ubiI (2-octaprenylphenol hydroxylase) in Escherichia coli [P25535]

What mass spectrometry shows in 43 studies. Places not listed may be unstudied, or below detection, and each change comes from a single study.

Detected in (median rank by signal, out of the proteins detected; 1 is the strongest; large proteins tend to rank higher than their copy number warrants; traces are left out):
- cultured cells (Escherichia coli with Escherichia virus T7) — no. 1200 of 2700 (1 study)
- cultured cells (Escherichia coli with Piromyces finnis) — no. 960 of 1600 (1 study)
- cultured cells — no. 1100 of 2000 (36 studies, middle half 910 to 1300)
- biofilm — no. 1400 of 2400 (1 study)
- cultured cells (Escherichia coli with Escherichia phage hildybeyeler) — no. 1500 of 2400 (1 study)

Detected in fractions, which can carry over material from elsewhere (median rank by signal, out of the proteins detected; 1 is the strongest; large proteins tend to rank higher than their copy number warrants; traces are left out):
- cultured cells, protein aggregates — no. 350 of 2400 (1 study)
- cultured cells, soluble high molecular weight fraction — no. 420 of 1800 (1 study)

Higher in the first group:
- K4M* strain vs K4e parental strain, during mevalonate production [engineered formatotrophic Escherichia coli K4 strains carrying the mevalonate pathway plasmid]: 3.6× (n=4)
- evolved K4Me2 vs K4e parental strain [engineered formatotrophic Escherichia coli K4 strains]: 2.7× (n=3)

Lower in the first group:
- periplasmic hGH production (DsbA signal peptide) vs empty vector [Escherichia coli W3110 Δrha cells carrying a rhamnose-inducible expression vector, grown in LB]: 2.2× (n=3)
- periplasmic hGH production (OmpA signal peptide) vs empty vector [Escherichia coli W3110 Δrha cells carrying a rhamnose-inducible expression vector, grown in LB]: 1.8× (n=3)
- Resc4 expression vs natural metC expression [soluble fraction of E. coli delta metC cells grown in minimal medium to stationary phase]: 2.9× (n=3)